# Cyp9b1, Cytochrome P450 9b1 in Drosophila melanogaster [Q9V4I0]

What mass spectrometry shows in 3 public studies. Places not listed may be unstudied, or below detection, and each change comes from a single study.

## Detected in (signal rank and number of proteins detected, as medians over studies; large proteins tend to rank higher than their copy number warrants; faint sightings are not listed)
- prepupa: #3000 of 6900 (1 study)
- larva: #3100 of 5100 (2 studies, 2800 to 3400)

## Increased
- P. entomophila infection (6 h) vs uninfected, in dissected guts of adult male Drosophila melanogaster: 1.6x (n=5)
- P. entomophila infection (16 h) vs uninfected, in dissected guts of adult male Drosophila melanogaster: 1.9x (n=5)
- P. entomophila infection (16 h) vs uninfected, in dissected guts of adult female Drosophila melanogaster: 1.6x (n=5)